Arabidopsis thaliana OCT1 (Organic cation/carnitine transporter 1)

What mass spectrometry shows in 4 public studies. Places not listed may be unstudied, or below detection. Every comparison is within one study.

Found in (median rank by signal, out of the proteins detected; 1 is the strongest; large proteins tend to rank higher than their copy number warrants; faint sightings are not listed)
seed — #5200 of 7800 (1 study)

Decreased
roots of Arabidopsis thaliana seedlings; 48 h phosphate resupply vs continued phosphate starvation: 10x (n=4)
shoots of Arabidopsis thaliana seedlings; 48 h phosphate resupply vs continued phosphate starvation: 14x (n=4)

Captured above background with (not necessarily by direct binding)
anti-HA pull-downs from mitochondria purified from Arabidopsis thaliana; mtIF3-HA pull-down vs wild-type control pull-down: quantified only in mtIF3-HA (n=2)
streptavidin pull-downs of mitochondria from Arabidopsis thaliana root cell cultures; MTF BirA mitochondrial pull-down vs wild-type control pull-down: 2.9x (n=3)